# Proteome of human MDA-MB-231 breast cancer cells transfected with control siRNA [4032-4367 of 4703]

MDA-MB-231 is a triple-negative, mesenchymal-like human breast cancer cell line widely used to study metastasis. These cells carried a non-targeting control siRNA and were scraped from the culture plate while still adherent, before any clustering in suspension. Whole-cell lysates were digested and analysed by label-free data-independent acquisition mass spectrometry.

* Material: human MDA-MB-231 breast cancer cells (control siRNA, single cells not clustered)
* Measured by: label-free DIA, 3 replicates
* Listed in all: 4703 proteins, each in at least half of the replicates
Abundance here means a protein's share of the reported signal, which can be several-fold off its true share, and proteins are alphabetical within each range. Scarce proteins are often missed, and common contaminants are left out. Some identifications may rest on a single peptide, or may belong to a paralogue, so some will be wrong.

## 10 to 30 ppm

| gene | description |
| --- | --- |
| AACS | Acetoacetyl-CoA synthetase |
| ABLIM1 | Actin-binding LIM protein 1 |
| ACTR1B | Beta-centractin |
| AGTPBP1 | Cytosolic carboxypeptidase 1 |
| ALG10 | Dol-P-Glc:Glc(2)Man(9)GlcNAc(2)-PP-Dol alpha-1,2-glucosyltransferase |
| APBB2 | Amyloid beta precursor protein binding family B member 2 |
| ARHGAP18 | Rho GTPase-activating protein 18 |
| ATG3 | Ubiquitin-like-conjugating enzyme ATG3 |
| ATP6V1D | V-type proton ATPase subunit D |
| BMP2K | BMP-2-inducible protein kinase |
| CALCOCO1 | Calcium-binding and coiled-coil domain-containing protein 1 |
| CANT1 | Soluble calcium-activated nucleotidase 1 |
| CASP3 | Caspase-3 |
| CDC123 | Translation initiation factor eIF2 assembly protein |
| CERT1 | Ceramide transfer protein |
| CHEK1 | Serine/threonine-protein kinase Chk1 |
| CHMP1A | Charged multivesicular body protein 1a |
| CHMP4A | Charged multivesicular body protein 4a |
| CIAO2B | Cytosolic iron-sulfur assembly component 2B |
| CLU | Clusterin |
| COG2 | Conserved oligomeric Golgi complex subunit 2 |
| CXADR | Coxsackievirus and adenovirus receptor |
| DDI2 | Protein DDI1 homolog 2 |
| DNAJB14 | DnaJ homolog subfamily B member 14 |
| EXOC5 | Exocyst complex component 5 |
| EXOG | Nuclease EXOG, mitochondrial |
| FADD | FAS-associated death domain protein |
| FBXO30 | F-box only protein 30 |
| GGT5 | Glutathione hydrolase 5 proenzyme |
| GLIPR1 | Glioma pathogenesis-related protein 1 |
| GNL1 | Guanine nucleotide-binding protein-like 1 |
| GPX4 | Phospholipid hydroperoxide glutathione peroxidase GPX4 |
| GSTM1 | Glutathione S-transferase Mu 1 |
| HLA-E | HLA class I histocompatibility antigen, alpha chain E |
| HRAS | GTPase HRas |
| IGF2BP3 | Insulin-like growth factor 2 mRNA-binding protein 3 |
| IKBKB | Inhibitor of nuclear factor kappa-B kinase subunit beta |
| INTS4 | Integrator complex subunit 4 |
| IRF3 | Interferon regulatory factor 3 |
| ISCU | Iron-sulfur cluster assembly enzyme ISCU |
| IST1 | IST1 homolog |
| KDM5B | Lysine-specific demethylase 5B |
| KHDC4 | KH homology domain-containing protein 4 |
| KIF13B | Kinesin-like protein KIF13B |
| L2HGDH | L-2-hydroxyglutarate dehydrogenase, mitochondrial |
| LRRC1 | Leucine-rich repeat-containing protein 1 |
| MALSU1 | Mitochondrial assembly of ribosomal large subunit protein 1 |
| MEAF6 | Chromatin modification-related protein MEAF6 |
| MED30 | Mediator of RNA polymerase II transcription subunit 30 |
| MED8 | Mediator of RNA polymerase II transcription subunit 8 |
| MEST | Mesoderm-specific transcript homolog protein |
| MLF2 | Myeloid leukemia factor 2 |
| MRS2 | Magnesium transporter MRS2 homolog, mitochondrial |
| MYD88 | Myeloid differentiation primary response protein MyD88 |
| MYO18A | Unconventional myosin-XVIIIa |
| NABP1 | SOSS complex subunit B2 |
| NACA2 | Nascent polypeptide-associated complex subunit alpha-2 |
| NDEL1 | Nuclear distribution protein nudE-like 1 |
| NEK9 | Serine/threonine-protein kinase Nek9 |
| NFX1 | Transcriptional repressor NF-X1 |
| NOA1 | Nitric oxide-associated protein 1 |
| NSD2 | Histone-lysine N-methyltransferase NSD2 |
| OSGEPL1 | tRNA N6-adenosine threonylcarbamoyltransferase, mitochondrial |
| PAK1IP1 | p21-activated protein kinase-interacting protein 1 |
| PARP12 | Protein mono-ADP-ribosyltransferase PARP12 |
| PDK3 | [Pyruvate dehydrogenase (acetyl-transferring)] kinase isozyme 3, mitochondrial |
| PIK3C2A | Phosphatidylinositol 4-phosphate 3-kinase C2 domain-containing subunit alpha |
| PIN4 | Peptidyl-prolyl cis-trans isomerase NIMA-interacting 4 |
| PITPNA | Phosphatidylinositol transfer protein alpha isoform |
| PMAIP1 | Phorbol-12-myristate-13-acetate-induced protein 1 |
| PRCC | Proline-rich protein PRCC |
| PRPF18 | Pre-mRNA-splicing factor 18 |
| PSME4 | Proteasome activator complex subunit 4 |
| PTRH1 | Peptidyl-tRNA hydrolase |
| RAB2B | Ras-related protein Rab-2B |
| RABAC1 | Prenylated Rab acceptor protein 1 |
| RAP2C | Ras-related protein Rap-2c |
| RMDN2 | Regulator of microtubule dynamics protein 2 |
| RNF2 | E3 ubiquitin-protein ligase RING2 |
| RPP40 | Ribonuclease P protein subunit p40 |
| RWDD1 | RWD domain-containing protein 1 |
| SAMD9L | Sterile alpha motif domain-containing protein 9-like |
| SDSL | Serine dehydratase-like |
| SLC15A3 | Solute carrier family 15 member 3 |
| SLFN5 | Schlafen family member 5 |
| SNX9 | Sorting nexin-9 |
| SPEN | Msx2-interacting protein |
| STOML1 | Stomatin-like protein 1 |
| SULT2B1 | Sulfotransferase 2B1 |
| TEX2 | Testis-expressed protein 2 |
| TMEM147 | BOS complex subunit TMEM147 |
| TMEM184B | Transmembrane protein 184B |
| TMEM248 | Transmembrane protein 248 |
| TMEM259 | Membralin |
| TOM1L2 | TOM1-like protein 2 |
| TOMM7 | Mitochondrial import receptor subunit TOM7 homolog |
| TRIM38 | E3 ubiquitin-protein ligase TRIM38 |
| TRMT1L | tRNA (guanine(27)-N(2))-dimethyltransferase |
| TTI1 | TELO2-interacting protein 1 homolog |
| TTI2 | TELO2-interacting protein 2 |
| USP24 | Ubiquitin carboxyl-terminal hydrolase 24 |
| WDR44 | WD repeat-containing protein 44 |
| ZFYVE16 | Zinc finger FYVE domain-containing protein 16 |

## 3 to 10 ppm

| symbol | protein name |
| --- | --- |
| ACP6 | Lysophosphatidic acid phosphatase type 6 |
| ACTR3C | Actin-related protein 3C |
| AFF4 | AF4/FMR2 family member 4 |
| AGL | Glycogen debranching enzyme |
| AKAP11 | A-kinase anchor protein 11 |
| AKT1 | RAC-alpha serine/threonine-protein kinase |
| ALKBH5 | RNA demethylase ALKBH5 |
| ANAPC2 | Anaphase-promoting complex subunit 2 |
| ANKRD13D | Ankyrin repeat domain-containing protein 13D |
| APOE | Apolipoprotein E |
| APOL2 | Apolipoprotein L2 |
| ARAF | Serine/threonine-protein kinase A-Raf |
| ARFRP1 | ADP-ribosylation factor-related protein 1 |
| ASCC2 | Activating signal cointegrator 1 complex subunit 2 |
| ASF1A | Histone chaperone ASF1A |
| ATAD5 | ATPase family AAA domain-containing protein 5 |
| B4GAT1 | Beta-1,4-glucuronyltransferase 1 |
| BIRC5 | Baculoviral IAP repeat-containing protein 5 |
| BMPR1A | Bone morphogenetic protein receptor type-1A |
| BUD23 | 18S rRNA (guanine-N(7))-methyltransferase |
| C1GALT1C1 | C1GALT1-specific chaperone 1 |
| C2CD2 | C2 domain-containing protein 2 |
| CCNT1 | Cyclin-T1 |
| CCNY | Cyclin-Y |
| CCPG1 | Cell cycle progression protein 1 |
| CD320 | CD320 antigen |
| CDC45 | Cell division control protein 45 homolog |
| CDK13 | Cyclin-dependent kinase 13 |
| CDK2AP1 | Cyclin-dependent kinase 2-associated protein 1 |
| CENPO | Centromere protein O |
| CEP131 | Centrosomal protein of 131 kDa |
| CETN3 | Centrin-3 |
| CKAP2L | Cytoskeleton-associated protein 2-like |
| CLK3 | Dual specificity protein kinase CLK3 |
| CNOT11 | CCR4-NOT transcription complex subunit 11 |
| CNOT3 | CCR4-NOT transcription complex subunit 3 |
| CNOT6L | CCR4-NOT transcription complex subunit 6-like |
| COMMD4 | COMM domain-containing protein 4 |
| COMMD9 | COMM domain-containing protein 9 |
| COPS7B | COP9 signalosome complex subunit 7b |
| COX17 | Cytochrome c oxidase copper chaperone |
| CSK | Tyrosine-protein kinase CSK |
| CTCF | Transcriptional repressor CTCF |
| CTNNA2 | Catenin alpha-2 |
| CTNNAL1 | Alpha-catulin |
| CYP2S1 | Cytochrome P450 2S1 |
| DCAKD | Dephospho-CoA kinase domain-containing protein |
| DCP1A | mRNA-decapping enzyme 1A |
| DCTN5 | Dynactin subunit 5 |
| DDX28 | Probable ATP-dependent RNA helicase DDX28 |
| DECR2 | Peroxisomal 2,4-dienoyl-CoA reductase [(3E)-enoyl-CoA-producing] |
| DFFA | DNA fragmentation factor subunit alpha |
| DGLUCY | D-glutamate cyclase, mitochondrial |
| DHRSX | Polyprenol dehydrogenase |
| DHX40 | Probable ATP-dependent RNA helicase DHX40 |
| DNAJC17 | DnaJ homolog subfamily C member 17 |
| DOCK4 | Dedicator of cytokinesis protein 4 |
| DYNLT1 | Dynein light chain Tctex-type 1 |
| DYSF | Dysferlin |
| ECSIT | Evolutionarily conserved signaling intermediate in Toll pathway, mitochondrial |
| EFR3A | Protein EFR3 homolog A |
| ELOA | Elongin-A |
| EVI2A | Protein EVI2A |
| EXD2 | Exonuclease 3'-5' domain-containing protein 2 |
| FAM20B | Glycosaminoglycan xylosylkinase |
| FLCN | Folliculin |
| FOSL2 | Fos-related antigen 2 |
| FRMD8 | FERM domain-containing protein 8 |
| FTO | Alpha-ketoglutarate-dependent dioxygenase FTO |
| FXN | Frataxin, mitochondrial |
| GABARAP | Gamma-aminobutyric acid receptor-associated protein |
| GABPA | GA-binding protein alpha chain |
| GCDH | Glutaryl-CoA dehydrogenase, mitochondrial |
| GLE1 | mRNA export factor GLE1 |
| GLIPR2 | Golgi-associated plant pathogenesis-related protein 1 |
| GOLPH3L | Golgi phosphoprotein 3-like |
| GPATCH8 | G patch domain-containing protein 8 |
| GPR68 | G-protein coupled receptor 68 |
| GTF2A2 | Transcription initiation factor IIA subunit 2 |
| HDAC6 | Protein deacetylase HDAC6 |
| HEATR5A | HEAT repeat-containing protein 5A |
| HEATR5B | HEAT repeat-containing protein 5B |
| HERC2 | E3 ubiquitin-protein ligase HERC2 |
| HGH1 | Protein HGH1 homolog |
| HMGN3 | High mobility group nucleosome-binding domain-containing protein 3 |
| HOOK3 | Protein Hook homolog 3 |
| HRH1 | Histamine H1 receptor |
| IFIT1B | Protein IFIT1 homolog B |
| IFRD2 | Interferon-related developmental regulator 2 |
| INPP1 | Inositol polyphosphate 1-phosphatase |
| INTS14 | Integrator complex subunit 14 |
| INTS9 | Integrator complex subunit 9 |
| ISG20L2 | Interferon-stimulated 20 kDa exonuclease-like 2 |
| ITGB5 | Integrin beta-5 |
| KCMF1 | E3 ubiquitin-protein ligase KCMF1 |
| KIAA1671 | Uncharacterized protein KIAA1671 |
| KRAS | GTPase KRas |
| LITAF | Lipopolysaccharide-induced tumor necrosis factor-alpha factor |
| MAOA | Amine oxidase [flavin-containing] A |
| MAX | Protein max |
| MCAM | Cell surface glycoprotein MUC18 |
| MCOLN1 | Mucolipin-1 |
| MCUB | Calcium uniporter regulatory subunit MCUb, mitochondrial |
| MICOS10 | MICOS complex subunit MIC10 |
| MICOS13 | MICOS complex subunit MIC13 |
| MIS12 | Protein MIS12 homolog |
| MMS22L | Protein MMS22-like |
| MPHOSPH8 | M-phase phosphoprotein 8 |
| MRPL30 | Large ribosomal subunit protein uL30m |
| MRPL51 | Large ribosomal subunit protein mL51 |
| MTA3 | Metastasis-associated protein MTA3 |
| MTCL2 | Microtubule cross-linking factor 2 |
| MTMR14 | Phosphatidylinositol-3,5-bisphosphate 3-phosphatase MTMR14 |
| MVK | Mevalonate kinase |
| MYL4 | Myosin light chain 4 |
| MYRIP | Rab effector MyRIP |
| NDC80 | Kinetochore protein NDC80 homolog |
| NDFIP2 | NEDD4 family-interacting protein 2 |
| NLRX1 | NLR family member X1 |
| NMD3 | 60S ribosomal export protein NMD3 |
| NNMT | Nicotinamide N-methyltransferase |
| NPC2 | NPC intracellular cholesterol transporter 2 |
| NUDCD2 | NudC domain-containing protein 2 |
| NUDT1 | Oxidized purine nucleoside triphosphate hydrolase |
| NUP42 | Nucleoporin NUP42 |
| NXN | Nucleoredoxin |
| ORC4 | Origin recognition complex subunit 4 |
| P3H2 | Prolyl 3-hydroxylase 2 |
| PAG1 | Phosphoprotein associated with glycosphingolipid-enriched microdomains 1 |
| PARG | Poly(ADP-ribose) glycohydrolase |
| PDCD2L | Programmed cell death protein 2-like |
| PEX11B | Peroxisomal membrane protein 11B |
| PEX13 | Peroxisomal membrane protein PEX13 |
| PEX16 | Peroxisomal membrane protein PEX16 |
| PHGDH | D-3-phosphoglycerate dehydrogenase |
| PIP4K2B | Phosphatidylinositol 5-phosphate 4-kinase type-2 beta |
| PKP4 | Plakophilin-4 |
| PLXNA2 | Plexin-A2 |
| PLXND1 | Plexin-D1 |
| PMEPA1 | Protein TMEPAI |
| POLR2L | DNA-directed RNA polymerases I, II, and III subunit RPABC5 |
| POMK | Protein O-mannose kinase |
| PPP1R13L | RelA-associated inhibitor |
| PRKAB2 | 5'-AMP-activated protein kinase subunit beta-2 |
| PRKACB | cAMP-dependent protein kinase catalytic subunit beta |
| PSMG3 | Proteasome assembly chaperone 3 |
| PTRHD1 | Putative peptidyl-tRNA hydrolase PTRHD1 |
| PUSL1 | tRNA pseudouridine synthase-like 1 |
| QTRT1 | Queuine tRNA-ribosyltransferase catalytic subunit 1 |
| RAB43 | Ras-related protein Rab-43 |
| RALGAPB | Ral GTPase-activating protein subunit beta |
| RBM7 | RNA-binding protein 7 |
| RDH13 | Retinol dehydrogenase 13 |
| RELL1 | RELT-like protein 1 |
| RELT | Tumor necrosis factor receptor superfamily member 19L |
| RNF126 | E3 ubiquitin-protein ligase RNF126 |
| RNF214 | RING finger protein 214 |
| RNF5 | E3 ubiquitin-protein ligase RNF5 |
| ROCK1 | Rho-associated protein kinase 1 |
| ROR1 | Inactive tyrosine-protein kinase transmembrane receptor ROR1 |
| RRN3 | RNA polymerase I-specific transcription initiation factor RRN3 |
| RUNX2 | Runt-related transcription factor 2 |
| SELENOO | Protein adenylyltransferase SelO, mitochondrial |
| SERPINB8 | Serpin B8 |
| SGMS2 | Phosphatidylcholine:ceramide cholinephosphotransferase 2 |
| SH3BP4 | SH3 domain-binding protein 4 |
| SLC35F2 | Solute carrier family 35 member F2 |
| SLC39A1 | Zinc transporter ZIP1 |
| SLC39A10 | Zinc transporter ZIP10 |
| SLC44A2 | Choline transporter-like protein 2 |
| SLC7A11 | Cystine/glutamate transporter |
| SLC9A1 | Sodium/hydrogen exchanger 1 |
| SMN1 | Survival motor neuron protein |
| SMPD1 | Sphingomyelin phosphodiesterase |
| SNX14 | Sorting nexin-14 |
| SPECC1 | Cytospin-B |
| SPTBN2 | Spectrin beta chain, non-erythrocytic 2 |
| SQLE | Squalene monooxygenase |
| SRPK2 | SRSF protein kinase 2 |
| STAT2 | Signal transducer and activator of transcription 2 |
| SUDS3 | Sin3 histone deacetylase corepressor complex component SDS3 |
| SUMF1 | Formylglycine-generating enzyme |
| SUMO3 | Small ubiquitin-related modifier 3 |
| SYF2 | Pre-mRNA-splicing factor SYF2 |
| TAF1B | TATA box-binding protein-associated factor RNA polymerase I subunit B |
| TAF6 | Transcription initiation factor TFIID subunit 6 |
| TGFB1 | Transforming growth factor beta-1 proprotein |
| THAP11 | THAP domain-containing protein 11 |
| THBD | Thrombomodulin |
| TIGAR | Fructose-2,6-bisphosphatase TIGAR |
| TIMMDC1 | Complex I assembly factor TIMMDC1, mitochondrial |
| TIMP2 | Metalloproteinase inhibitor 2 |
| TMEM127 | Transmembrane protein 127 |
| TMEM14B | Transmembrane protein 14B |
| TMEM163 | Transmembrane protein 163 |
| TMEM237 | Transmembrane protein 237 |
| TMEM41B | Transmembrane protein 41B |
| TOP1MT | DNA topoisomerase I, mitochondrial |
| TOR2A | Torsin-2A |
| TPCN1 | Two pore channel protein 1 |
| TRAPPC6B | Trafficking protein particle complex subunit 6B |
| TRIM14 | Tripartite motif-containing protein 14 |
| TRMT2B | tRNA (uracil-5-)-methyltransferase homolog B |
| TRMT61A | tRNA (adenine(58)-N(1))-methyltransferase catalytic subunit TRMT61A |
| TXLNG | Gamma-taxilin |
| UACA | Uveal autoantigen with coiled-coil domains and ankyrin repeats |
| UBE2G2 | Ubiquitin-conjugating enzyme E2 G2 |
| UBL4A | Ubiquitin-like protein 4A |
| UBLCP1 | Ubiquitin-like domain-containing CTD phosphatase 1 |
| UNC93B1 | Protein unc-93 homolog B1 |
| UPF3B | Regulator of nonsense transcripts 3B |
| USP19 | Ubiquitin carboxyl-terminal hydrolase 19 |
| VAMP4 | Vesicle-associated membrane protein 4 |
| VPS25 | Vacuolar protein-sorting-associated protein 25 |
| VPS33A | Vacuolar protein sorting-associated protein 33A |
| VPS35L | VPS35 endosomal protein-sorting factor-like |
| VPS51 | Vacuolar protein sorting-associated protein 51 homolog |
| VPS52 | Vacuolar protein sorting-associated protein 52 homolog |
| VRK3 | Serine/threonine-protein kinase VRK3 |
| WASHC4 | WASH complex subunit 4 |
| WDFY3 | WD repeat and FYVE domain-containing protein 3 |
| WDR55 | WD repeat-containing protein 55 |
| WRAP53 | Telomerase Cajal body protein 1 |
| YBEY | Endoribonuclease YbeY |
| YIPF2 | Protein YIPF2 |
| YOD1 | Ubiquitin thioesterase OTU1 |
| YTHDC2 | 3'-5' RNA helicase YTHDC2 |
| ZCCHC10 | Zinc finger CCHC domain-containing protein 10 |
| ZEB1 | Zinc finger E-box-binding homeobox 1 |
| ZFYVE1 | Zinc finger FYVE domain-containing protein 1 |
| ZNF346 | Zinc finger protein 346 |
| ZNF384 | Zinc finger protein 384 |
| ZYG11B | Protein zyg-11 homolog B |